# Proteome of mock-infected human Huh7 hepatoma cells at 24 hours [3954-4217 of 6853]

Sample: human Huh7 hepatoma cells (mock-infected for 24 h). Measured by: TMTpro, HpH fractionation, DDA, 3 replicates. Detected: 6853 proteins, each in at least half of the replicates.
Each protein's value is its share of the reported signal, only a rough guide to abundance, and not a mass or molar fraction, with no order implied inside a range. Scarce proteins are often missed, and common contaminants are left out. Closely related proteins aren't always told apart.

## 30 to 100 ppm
* AAK1, AP2-associated protein kinase 1
* ACAD8, Isobutyryl-CoA dehydrogenase, mitochondrial
* ACP6, Lysophosphatidic acid phosphatase type 6
* ACSM3, Acyl-coenzyme A synthetase ACSM3, mitochondrial
* ACTR8, Actin-related protein 8
* ADGRG6, Adhesion G-protein coupled receptor G6
* AFTPH, Aftiphilin
* ALAD, Delta-aminolevulinic acid dehydratase
* ANAPC2, Anaphase-promoting complex subunit 2
* ARAP1, Arf-GAP with Rho-GAP domain, ANK repeat and PH domain-containing protein 1
* ARHGAP45, Rho GTPase-activating protein 45
* ARHGEF16, Rho guanine nucleotide exchange factor 16
* ARID4A, AT-rich interactive domain-containing protein 4A
* ARL8A, ADP-ribosylation factor-like protein 8A
* ASAP3, Arf-GAP with SH3 domain, ANK repeat and PH domain-containing protein 3
* AURKA, Aurora kinase A
* B4GALT7, Beta-1,4-galactosyltransferase 7
* BHLHA15, Class A basic helix-loop-helix protein 15
* BOLA3, BolA-like protein 3
* BTRC, F-box/WD repeat-containing protein 1A
* C1D, Nuclear nucleic acid-binding protein C1D
* C8orf33, UPF0488 protein C8orf33
* CACUL1, CDK2-associated and cullin domain-containing protein 1
* CCDC59, Thyroid transcription factor 1-associated protein 26
* CCNB1, G2/mitotic-specific cyclin-B1
* CCNYL1, Cyclin-Y-like protein 1
* CDC123, Translation initiation factor eIF2 assembly protein
* CDCA5, Sororin
* CDKAL1, Threonylcarbamoyladenosine tRNA methylthiotransferase
* CEP41, Centrosomal protein of 41 kDa
* CKAP2, Cytoskeleton-associated protein 2
* CNOT7, CCR4-NOT transcription complex subunit 7
* CNOT8, CCR4-NOT transcription complex subunit 8
* CSRP1, Cysteine and glycine-rich protein 1
* CUL7, Cullin-7
* CWF19L2, CWF19-like protein 2
* DERL1, Derlin-1
* DHRS1, Dehydrogenase/reductase SDR family member 1
* DIPK2A, Divergent protein kinase domain 2A
* DNAJB9, DnaJ homolog subfamily B member 9
* DNTTIP1, Deoxynucleotidyltransferase terminal-interacting protein 1
* DPAGT1, UDP-N-acetylglucosamine--dolichyl-phosphate N-acetylglucosaminephosphotransferase
* DYNLT1, Dynein light chain Tctex-type 1
* EEF2K, Eukaryotic elongation factor 2 kinase
* EI24, Etoposide-induced protein 2.4 homolog
* EIF4ENIF1, Eukaryotic translation initiation factor 4E transporter
* ELP2, Elongator complex protein 2
* EMC4, ER membrane protein complex subunit 4
* ENY2, Transcription and mRNA export factor ENY2
* ERF, ETS domain-containing transcription factor ERF
* ESS2, Splicing factor ESS-2 homolog
* EXOC6B, Exocyst complex component 6B
* F8A1, 40-kDa huntingtin-associated protein
* FIS1, Mitochondrial fission 1 protein
* FLCN, Folliculin
* FMC1, Protein FMC1 homolog
* GALT, Galactose-1-phosphate uridylyltransferase
* GGA2, ADP-ribosylation factor-binding protein GGA2
* GINS1, DNA replication complex GINS protein PSF1
* GIT2, ARF GTPase-activating protein GIT2
* GM2A, Ganglioside GM2 activator
* H2BC20P, Putative histone H2B type 2-C
* HLA-A, HLA class I histocompatibility antigen, A alpha chain
* HMMR, Hyaluronan mediated motility receptor
* INTS12, Integrator complex subunit 12
* JMJD6, Bifunctional arginine demethylase and lysyl-hydroxylase JMJD6
* KDM4A, Lysine-specific demethylase 4A
* KIF3B, Kinesin-like protein KIF3B
* L3MBTL2, Lethal(3)malignant brain tumor-like protein 2
* LETMD1, LETM1 domain-containing protein 1
* LIAS, Lipoyl synthase, mitochondrial
* LNPK, Endoplasmic reticulum junction formation protein lunapark
* LPCAT3, Lysophospholipid acyltransferase 5
* LPP, Lipoma-preferred partner
* LRCH3, DISP complex protein LRCH3
* LRCH4, Leucine-rich repeat and calponin homology domain-containing protein 4
* LRRC8E, Volume-regulated anion channel subunit LRRC8E
* LSM14B, Protein LSM14 homolog B
* MANEA, Glycoprotein endo-alpha-1,2-mannosidase
* MAP7D1, MAP7 domain-containing protein 1
* MASP1, Mannan-binding lectin serine protease 1
* MCRS1, Microspherule protein 1
* MECR, Enoyl-[acyl-carrier-protein] reductase, mitochondrial
* MEN1, Menin
* MICALL1, MICAL-like protein 1
* MMTAG2, Multiple myeloma tumor-associated protein 2
* MNAT1, CDK-activating kinase assembly factor MAT1
* MPV17, Mitochondrial inner membrane protein Mpv17
* MPV17L, Mpv17-like protein
* MRM1, rRNA methyltransferase 1, mitochondrial
* MRPL23, Large ribosomal subunit protein uL23m
* MRPL50, Large ribosomal subunit protein mL50
* MSH3, DNA mismatch repair protein Msh3
* MSRB2, Methionine-R-sulfoxide reductase B2, mitochondrial
* MTFP1, Mitochondrial fission process protein 1
* MTO1, 5-taurinomethyluridine-[tRNA] synthase subunit MTO1, mitochondrial
* MYL6B, Myosin light chain 6B
* MYO1A, Unconventional myosin-Ia
* NABP2, SOSS complex subunit B1
* NAV2, Neuron navigator 2
* NEPRO, Nucleolus and neural progenitor protein
* NF2, Merlin
* NGEF, Ephexin-1
* NIT1, Deaminated glutathione amidase
* NME3, Nucleoside diphosphate kinase 3
* NOVA2, RNA-binding protein Nova-2
* OARD1, ADP-ribose glycohydrolase OARD1
* ORC1, Origin recognition complex subunit 1
* PCSK6, Proprotein convertase subtilisin/kexin type 6
* PDZD8, PDZ domain-containing protein 8
* PEF1, Peflin
* PEX11B, Peroxisomal membrane protein 11B
* PEX16, Peroxisomal membrane protein PEX16
* PHF10, PHD finger protein 10
* PHKA2, Phosphorylase b kinase regulatory subunit alpha, liver isoform
* PHKG2, Phosphorylase b kinase gamma catalytic chain, liver/testis isoform
* PLEKHA2, Pleckstrin homology domain-containing family A member 2
* POLA2, DNA polymerase alpha subunit B
* POMK, Protein O-mannose kinase
* PPP1R12C, Protein phosphatase 1 regulatory subunit 12C
* PRKCI, Protein kinase C iota type
* PRMT3, Protein arginine N-methyltransferase 3
* PRPF39, Pre-mRNA-processing factor 39
* PTAR1, Protein prenyltransferase alpha subunit repeat-containing protein 1
* PTDSS1, Phosphatidylserine synthase 1
* PXMP4, Peroxisomal membrane protein 4
* RAB24, Ras-related protein Rab-24
* RAB27A, Ras-related protein Rab-27A
* RAB29, Ras-related protein Rab-7L1
* RAB3D, Ras-related protein Rab-3D
* RAB9A, Ras-related protein Rab-9A
* RABEPK, Rab9 effector protein with kelch motifs
* RABGEF1, Rab5 GDP/GTP exchange factor
* RAP2B, Ras-related protein Rap-2b
* RBM42, RNA-binding protein 42
* RBM5, RNA-binding protein 5
* RCC1L, RCC1-like G exchanging factor-like protein
* RETREG3, Reticulophagy regulator 3
* RFK, Riboflavin kinase
* RPP30, Ribonuclease P protein subunit p30
* RPS26, Small ribosomal subunit protein eS26
* RRAS, Ras-related protein R-Ras
* RSBN1, Lysine-specific demethylase 9
* RTCA, RNA 3'-terminal phosphate cyclase
* RTKN, Rhotekin
* SDHC, Succinate dehydrogenase cytochrome b560 subunit, mitochondrial
* SETD1A, Histone-lysine N-methyltransferase SETD1A
* SETD3, Actin-histidine N-methyltransferase
* SFXN5, Sideroflexin-5
* SGF29, SAGA-associated factor 29
* SIGMAR1, Sigma non-opioid intracellular receptor 1
* SIL1, Nucleotide exchange factor SIL1
* SIPA1L1, Signal-induced proliferation-associated 1-like protein 1
* SLC25A44, Solute carrier family 25 member 44
* SLC27A3, Long-chain fatty acid transport protein 3
* SLC30A9, Proton-coupled zinc antiporter SLC30A9, mitochondrial
* SLC43A1, Large neutral amino acids transporter small subunit 3
* SLC9A8, Sodium/hydrogen exchanger 8
* SMNDC1, Survival of motor neuron-related-splicing factor 30
* SMYD2, N-lysine methyltransferase SMYD2
* SOAT2, Sterol O-acyltransferase 2
* SPINT1, Kunitz-type protease inhibitor 1
* SRC, Proto-oncogene tyrosine-protein kinase Src
* STARD10, START domain-containing protein 10
* STK32C, Serine/threonine-protein kinase 32C
* STX17, Syntaxin-17
* SULT1A1, Sulfotransferase 1A1
* SUMO3, Small ubiquitin-related modifier 3
* SYNE2, Nesprin-2
* TEFM, Transcription elongation factor, mitochondrial
* TLE1, Transducin-like enhancer protein 1
* TMED3, Transmembrane emp24 domain-containing protein 3
* TMEM11, Transmembrane protein 11, mitochondrial
* TMEM120A, Transmembrane protein 120A
* TMEM181, Transmembrane protein 181
* TMEM192, Transmembrane protein 192
* TMEM205, Transmembrane protein 205
* TMEM63A, Mechanosensitive cation channel TMEM63A
* TMEM70, Transmembrane protein 70, mitochondrial
* TOMM20, Mitochondrial import receptor subunit TOM20 homolog
* TRAF4, TNF receptor-associated factor 4
* TRIP6, Thyroid receptor-interacting protein 6
* TRUB2, Pseudouridylate synthase TRUB2, mitochondrial
* TSPYL1, Testis-specific Y-encoded-like protein 1
* TTC28, Tetratricopeptide repeat protein 28
* TUBA1C, Tubulin alpha-1C chain
* TUBB2A, Tubulin beta-2A chain
* TWNK, Twinkle mtDNA helicase
* UBE2V2, Ubiquitin-conjugating enzyme E2 variant 2
* UBL7, Ubiquitin-like protein 7
* UBLCP1, Ubiquitin-like domain-containing CTD phosphatase 1
* UPF3B, Regulator of nonsense transcripts 3B
* UQCC1, Ubiquinol-cytochrome c reductase complex assembly factor 1
* USP34, Ubiquitin carboxyl-terminal hydrolase 34
* VHL, von Hippel-Lindau disease tumor suppressor
* VIPAS39, Spermatogenesis-defective protein 39 homolog
* VPS28, Vacuolar protein sorting-associated protein 28 homolog
* VPS37A, Vacuolar protein sorting-associated protein 37A
* VPS39, Vam6/Vps39-like protein
* WASF2, Actin-binding protein WASF2
* WBP2, WW domain-binding protein 2
* WDR62, WD repeat-containing protein 62
* YBX3, Y-box-binding protein 3
* YIPF3, Protein YIPF3
* ZDHHC3, Palmitoyltransferase ZDHHC3
* ZNF217, Zinc finger protein 217
* ZNF22, Zinc finger protein 22
* ZNF516, Zinc finger protein 516
* ZNF592, Zinc finger protein 592

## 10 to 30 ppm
* ABHD15, Protein ABHD15
* ANKS1A, Ankyrin repeat and SAM domain-containing protein 1A
* APAF1, Apoptotic protease-activating factor 1
* ARHGAP21, Rho GTPase-activating protein 21
* BCKDK, Branched-chain alpha-ketoacid dehydrogenase kinase
* BRPF1, Peregrin
* CACTIN, Splicing factor Cactin
* CHPF, Chondroitin sulfate synthase 2
* CLDND1, Claudin domain-containing protein 1
* COCH, Cochlin
* COQ3, Ubiquinone biosynthesis O-methyltransferase, mitochondrial
* CST3, Cystatin-C
* DDX19B, ATP-dependent RNA helicase DDX19B
* FAM20B, Glycosaminoglycan xylosylkinase
* GPALPP1, GPALPP motifs-containing protein 1
* GSK3B, Glycogen synthase kinase-3 beta
* HPCAL1, Hippocalcin-like protein 1
* IRAG2, Inositol 1,4,5-triphosphate receptor associated 2
* KEAP1, Kelch-like ECH-associated protein 1
* LSM7, U6 snRNA-associated Sm-like protein LSm7
* METTL2B, tRNA N(3)-cytidine methyltransferase METTL2B
* MIDEAS, Mitotic deacetylase-associated SANT domain protein
* MRPL43, Large ribosomal subunit protein mL43
* MRPL57, Large ribosomal subunit protein mL63
* MRPS14, Small ribosomal subunit protein uS14m
* N4BP2, NEDD4-binding protein 2
* NME6, Nucleoside diphosphate kinase 6
* NOMO1, BOS complex subunit NOMO1
* NUDT1, Oxidized purine nucleoside triphosphate hydrolase
* OSBPL11, Oxysterol-binding protein-related protein 11
* OTUD4, OTU domain-containing protein 4
* PAXIP1, PAX-interacting protein 1
* PEX12, Peroxisome assembly protein 12
* PHLDB1, Pleckstrin homology-like domain family B member 1
* RAI1, Retinoic acid-induced protein 1
* RBMXL1, RNA binding motif protein, X-linked-like-1
* RNASEH2A, Ribonuclease H2 subunit A
* SCAMP1, Secretory carrier-associated membrane protein 1
* SENP1, Sentrin-specific protease 1
* SFXN2, Sideroflexin-2
* SFXN4, Sideroflexin-4
* SLC25A22, Mitochondrial glutamate carrier 1
* SORT1, Sortilin
* TBC1D24, TBC1 domain family member 24
* TGFBR2, TGF-beta receptor type-2
* TLE3, Transducin-like enhancer protein 3
* TMEM59, Transmembrane protein 59
* TRAPPC4, Trafficking protein particle complex subunit 4
* TRIOBP, TRIO and F-actin-binding protein
* ZFC3H1, Zinc finger C3H1 domain-containing protein
* ZFYVE16, Zinc finger FYVE domain-containing protein 16
* ZNF148, Zinc finger protein 148
* ZNF292, Zinc finger protein 292
* ZNF318, Zinc finger protein 318
* ZNF724, Zinc finger protein 724